# Equus caballus GFM1 G elongation factor, mitochondrial 1

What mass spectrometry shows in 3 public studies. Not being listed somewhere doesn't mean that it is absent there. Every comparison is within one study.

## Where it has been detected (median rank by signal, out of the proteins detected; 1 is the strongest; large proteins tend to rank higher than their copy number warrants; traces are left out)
- right ventricle	#820 of 4600 (1 study)
- left atrium	#840 of 3100 (3 studies, 370 to 1200)
- left ventricle	#930 of 3600 (2 studies, 800 to 1100)
- right atrium	#1000 of 3900 (2 studies, 870 to 1200)